Title: SLP2 Shewanella-like protein phosphatase 2, Arabidopsis thaliana

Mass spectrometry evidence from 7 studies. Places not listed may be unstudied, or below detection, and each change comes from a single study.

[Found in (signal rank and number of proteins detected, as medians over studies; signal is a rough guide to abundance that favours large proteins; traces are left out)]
- root; no. 2400 of 7800 (2 studies, 2200 to 2700)
- seedling; no. 3500 of 6800 (1 study)
- whole plant; no. 4600 of 10000 (1 study)
- seed; no. 5000 of 7800 (1 study)

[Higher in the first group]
- leaves of 28-day-old Arabidopsis thaliana plants | pNHP2 line vs wild type | quantified only in pNHP2 (n=3)

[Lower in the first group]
- seeds of Arabidopsis thaliana accession Cvi-0 vs seeds of Arabidopsis thaliana accession Col-0 | Cvi-0 vs Col-0, imbibed seeds, polysomal fraction | 2.7-fold (n=3)